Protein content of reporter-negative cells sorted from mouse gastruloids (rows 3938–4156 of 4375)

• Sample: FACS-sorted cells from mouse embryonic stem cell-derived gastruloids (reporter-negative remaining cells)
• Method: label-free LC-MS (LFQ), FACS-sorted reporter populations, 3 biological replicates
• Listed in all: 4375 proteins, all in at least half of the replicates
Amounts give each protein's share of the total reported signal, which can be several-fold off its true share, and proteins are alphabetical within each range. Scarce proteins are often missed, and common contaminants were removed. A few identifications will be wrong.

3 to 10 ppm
• 2010204K13Rik – CIP7
• Aagab – Alpha- and gamma-adaptin-binding protein p34
• Acot8 – Acyl-coenzyme A thioesterase 8
• Aftph – Aftiphilin
• Agap1 – Arf-GAP with GTPase, ANK repeat and PH domain-containing protein 1
• Agpat3 – 1-acyl-sn-glycerol-3-phosphate acyltransferase gamma
• Akirin2 – Akirin-2
• Anapc10 – Anaphase-promoting complex subunit 10
• Ankrd13a – Ankyrin repeat domain-containing protein 13A
• Ap4e1 – AP-4 complex subunit epsilon-1
• Aptx – Aprataxin
• Arln – Sarcoplasmic/endoplasmic reticulum calcium ATPase regulator ARLN
• Arnt – Aryl hydrocarbon receptor nuclear translocator
• Atp6ap1 – V-type proton ATPase subunit S1
• Atrip – ATR-interacting protein
• Baz1a – Bromodomain adjacent to zinc finger domain protein 1A
• Bcl2l1 – Bcl-2-like protein 1
• Cab39l – Calcium-binding protein 39-like
• Cap2 – Adenylyl cyclase-associated protein 2
• Cdc20 – Cell division cycle protein 20 homolog
• Cdc45 – Cell division control protein 45 homolog
• Cdk5rap2 – CDK5 regulatory subunit-associated protein 2
• Cenpa – Histone H3-like centromeric protein A
• Cenpu – Centromere protein U
• Chka – Choline kinase alpha
• Chm – Rab proteins geranylgeranyltransferase component A 1
• Cnpy4 – Protein canopy homolog 4
• Cntfr – Ciliary neurotrophic factor receptor subunit alpha
• Cog2 – Conserved oligomeric Golgi complex subunit 2
• Commd4 – COMM domain-containing protein 4
• Ctdnep1 – CTD nuclear envelope phosphatase 1
• Ctsl – Procathepsin L
• Cyb5r1 – NADH-cytochrome b5 reductase 1
• Dctd – Deoxycytidylate deaminase
• Ddx59 – Probable ATP-dependent RNA helicase DDX59
• Dennd10 – DENN domain-containing protein 10
• Dhx32 – Putative pre-mRNA-splicing factor ATP-dependent RNA helicase DHX32
• Dipk2a – Divergent protein kinase domain 2A
• Dnajc24 – DnaJ homolog subfamily C member 24
• Dnajc5 – DnaJ homolog subfamily C member 5
• Dolpp1 – Dolichyldiphosphatase 1
• Dsn1 – Kinetochore-associated protein DSN1 homolog
• Dus1l – tRNA-dihydrouridine(16/17) synthase [NAD(P)(+)]-like
• Echdc1 – Ethylmalonyl-CoA decarboxylase
• Eipr1 – EARP and GARP complex-interacting protein 1
• Entpd6 – Ectonucleoside triphosphate diphosphohydrolase 6
• Ep300 – Histone acetyltransferase p300
• Eps15 – Epidermal growth factor receptor substrate 15
• Espl1 – Separin
• Ess2 – Splicing factor ESS-2 homolog
• Etv6 – Transcription factor ETV6
• Exd2 – Exonuclease 3'-5' domain-containing protein 2
• Exoc3 – Exocyst complex component 3
• Fam76b – Protein FAM76B
• Fastkd5 – FAST kinase domain-containing protein 5, mitochondrial
• Fbxl18 – Uncharacterized protein
• Fkbp11 – Peptidyl-prolyl cis-trans isomerase FKBP11
• Fkbp15 – FK506-binding protein 15
• Fuca1 – Tissue alpha-L-fucosidase
• Fxyd6 – FXYD domain-containing ion transport regulator 6
• Gbx2 – Homeobox protein GBX-2
• Gemin6 – Gem-associated protein 6
• Golim4 – Golgi integral membrane protein 4
• Gripap1 – GRIP1-associated protein 1
• Gtf2h2 – General transcription factor IIH subunit 2
• Hars2 – Histidine--tRNA ligase, mitochondrial
• Haus5 – HAUS augmin-like complex subunit 5
• Herc1 – HECT-type E3 ubiquitin transferase
• Hjurp – Holliday junction recognition protein
• Hmces – Abasic site processing protein HMCES
• Hoxc8/Hoxb8 – Homeobox protein Hox-C8
• Hsd17b8 – (3R)-3-hydroxyacyl-CoA dehydrogenase
• Igf1r – Insulin-like growth factor 1 receptor
• Il17rd – Interleukin-17 receptor D
• Irf2bp2 – Interferon regulatory factor 2-binding protein 2
• Jarid2 – Protein Jumonji
• Katna1/Katnal1 – Katanin p60 ATPase-containing subunit A1
• Kct2 – Keratinocyte-associated transmembrane protein 2
• Keap1 – Kelch-like ECH-associated protein 1
• Klhl13/Klhl9 – Kelch-like protein 13
• Kyat3 – Kynurenine--oxoglutarate transaminase 3
• Lcmt2 – tRNA wybutosine-synthesizing protein 4
• Lnpk – Endoplasmic reticulum junction formation protein lunapark
• Man1a2 – Mannosyl-oligosaccharide 1,2-alpha-mannosidase IB
• Man2c1 – Alpha-mannosidase 2C1
• Map4k5 – Mitogen-activated protein kinase kinase kinase kinase 5
• Mark3/Mark1 – MAP/microtubule affinity-regulating kinase 3
• Mcc – EF-hand domain-containing protein
• Mcrip1 – Mapk-regulated corepressor-interacting protein 1
• Med15 – Mediator of RNA polymerase II transcription subunit 15
• Med19 – Mediator of RNA polymerase II transcription subunit 19
• Med25 – Mediator of RNA polymerase II transcription subunit 25
• Med8 – Mediator of RNA polymerase II transcription subunit 8
• Mettl14 – N(6)-adenosine-methyltransferase non-catalytic subunit METTL14
• Mettl6 – tRNA N(3)-cytidine methyltransferase METTL6
• Mgat1 – Alpha-1,3-mannosyl-glycoprotein 2-beta-N-acetylglucosaminyltransferase
• Mideas – Mitotic deacetylase associated SANT domain protein
• Mpp1 – 55 kDa erythrocyte membrane protein
• Mrgbp – MRG/MORF4L-binding protein
• Mrpl54 – Large ribosomal subunit protein mL54
• Mrps14 – Small ribosomal subunit protein uS14m
• Mtnd5 – NADH-ubiquinone oxidoreductase chain 5
• Myo1c – Unconventional myosin-Ic
• Nabp2 – SOSS complex subunit B1
• Naprt – Nicotinate phosphoribosyltransferase
• Ncbp2as2 – Ncbp2 antisense 2 (head to head)
• Ncoa2 – Nuclear receptor coactivator 2
• Ndufs6 – NADH dehydrogenase [ubiquinone] iron-sulfur protein 6, mitochondrial
• Nemp1 – Nuclear envelope integral membrane protein 1
• Nf1 – Neurofibromin
• Nuf2 – Kinetochore protein Nuf2
• Paat – ATPase PAAT
• Pacsin3 – Protein kinase C and casein kinase II substrate protein 3
• Pakap – PALM2-AKAP2 fusion protein
• Pals1 – Protein PALS1
• Paxip1 – PAX-interacting protein 1
• Pbx2 – Pre-B-cell leukemia transcription factor 2
• Pbx3 – Pre-B-cell leukemia transcription factor 3
• Pde12 – 2',5'-phosphodiesterase 12
• Pde6d – Retinal rod rhodopsin-sensitive cGMP 3',5'-cyclic phosphodiesterase subunit delta
• Pdzd11 – PDZ domain-containing protein 11
• Pea15 – Astrocytic phosphoprotein PEA-15
• Peg12 – FRAT3
• Phf8 – Histone lysine demethylase PHF8
• Pigx – GPI alpha-1,4-mannosyltransferase I, stabilizing subunit
• Pik3c3 – Phosphatidylinositol 3-kinase catalytic subunit type 3
• Pimreg – Protein PIMREG
• Pip4p1 – Type 1 phosphatidylinositol 4,5-bisphosphate 4-phosphatase
• Poglut3 – Protein O-glucosyltransferase 3
• Pole4 – DNA polymerase epsilon subunit 4
• Pou5f1 – POU domain, class 5, transcription factor 1
• Ppic – Peptidyl-prolyl cis-trans isomerase C
• Ppie – Peptidyl-prolyl cis-trans isomerase E
• Ppp2r2d – Serine/threonine-protein phosphatase 2A 55 kDa regulatory subunit B delta isoform
• Prkar2b – cAMP-dependent protein kinase type II-beta regulatory subunit
• Prpf18 – Pre-mRNA-splicing factor 18
• Prxl2a – Peroxiredoxin-like 2A
• Ptpn13 – Tyrosine-protein phosphatase non-receptor type 13
• Ptpn14 – Tyrosine-protein phosphatase non-receptor type 14
• Ptpn9 – Tyrosine-protein phosphatase non-receptor type 9
• Q3TQI7 – Splicing factor C9orf78 homolog
• Q91WE4 – UPF0729 protein C18orf32 homolog
• Qrsl1 – Glutamyl-tRNA(Gln) amidotransferase subunit A, mitochondrial
• Rabggtb – Geranylgeranyl transferase type-2 subunit beta
• Rabl2 – Rab-like protein 2A
• Rad51ap1 – RAD51-associated protein 1
• Ranbp10 – Ran-binding protein 10
• Rbl1 – Retinoblastoma-like protein 1
• Rbm15b – Putative RNA-binding protein 15B
• Rbms2 – RNA-binding motif, single-stranded-interacting protein 2
• Rcbtb2 – RCC1 and BTB domain-containing protein 2
• Rfx1 – MHC class II regulatory factor RFX1
• Riok3 – Serine/threonine-protein kinase RIO3
• Rlf – Rearranged L-myc fusion sequence
• Rock2 – Rho-associated protein kinase 2
• Rpusd4 – Pseudouridylate synthase RPUSD4, mitochondrial
• Rrn3 – RNA polymerase I-specific transcription initiation factor RRN3
• Rxrb – Retinoic acid receptor RXR-beta
• Sec24d – Sec24d protein
• Selenos – Selenoprotein S
• Skp2 – S-phase kinase-associated protein 2
• Slc12a2 – Solute carrier family 12 member 2
• Slc39a7 – Zinc transporter SLC39A7
• Slc7a6 – Y+L amino acid transporter 2
• Slmap – Sarcolemma associated protein
• Smad1 – Mothers against decapentaplegic homolog 1
• Sox13 – Transcription factor SOX-13
• Sp3 – Transcription factor Sp3
• Spg21 – Maspardin
• Srcap – Snf2-related CREBBP activator protein
• Stam2 – Signal transducing adapter molecule 2
• Stim1 – Stromal interaction molecule 1
• Stxbp1 – Syntaxin-binding protein 1
• Stxbp3 – Syntaxin-binding protein 3
• Suds3 – Sin3 histone deacetylase corepressor complex component SDS3
• Surf2 – Surfeit locus protein 2
• Syap1 – Synapse-associated protein 1
• Taf6l – TAF6-like RNA polymerase II p300/CBP-associated factor-associated factor 65 kDa subunit 6L
• Tasor – Protein TASOR
• Tcf12 – Transcription factor 12
• Terf2 – Telomeric repeat-binding factor 2
• Timm29 – Mitochondrial import inner membrane translocase subunit Tim29
• Tlk1 – Serine/threonine-protein kinase tousled-like 1
• Tlk2 – Serine/threonine-protein kinase tousled-like 2
• Tmem201 – Transmembrane protein 201
• Tmem205 – Transmembrane protein 205
• Tmem256 – Transmembrane protein 256
• Tmem47 – Transmembrane protein 47
• Tmem63b – Mechanosensitive cation channel TMEM63B
• Tmx4 – Thioredoxin-related transmembrane protein 4
• Tonsl – Tonsoku-like protein
• Tor1aip2 – Torsin-1A-interacting protein 2, isoform IFRG15
• Tp53rkb – EKC/KEOPS complex subunit Tp53rkb
• Trappc13 – Trafficking protein particle complex subunit 13
• Ttc21b – Tetratricopeptide repeat protein 21B
• Ttc23l – Tetratricopeptide repeat protein 23-like
• Ttc33 – Tetratricopeptide repeat protein 33
• Ube2g2 – Ubiquitin-conjugating enzyme E2 G2
• Uggt2 – UDP-glucose:glycoprotein glucosyltransferase 1
• Uhrf2 – E3 ubiquitin-protein ligase UHRF2
• Upf2 – Regulator of nonsense transcripts 2
• Usp1 – Ubiquitin carboxyl-terminal hydrolase 1
• Usp11 – Ubiquitin carboxyl-terminal hydrolase 11
• Usp22/Usp27x – Ubiquitin carboxyl-terminal hydrolase 22
• Vangl2 – Vang-like protein 2
• Vars2 – Valine--tRNA ligase, mitochondrial
• Vps4a – Vacuolar protein sorting-associated protein 4A
• Washc2 – WASH complex subunit 2
• Yipf3 – Protein YIPF3
• Zeb2 – Zinc finger E-box-binding homeobox 2
• Zfp41 – Zinc finger protein 41
• Zfp57 – Zinc finger protein 57
• Zfp640
• Zfp871 – Zinc finger protein 871
• Zgpat – Zinc finger CCCH-type with G patch domain-containing protein
• Znf148 – Zinc finger protein 148
• Znf503 – Zinc finger protein 503
• Znhit3 – Zinc finger HIT domain-containing protein 3
• Zscan10 – Zinc finger and SCAN domain-containing protein 10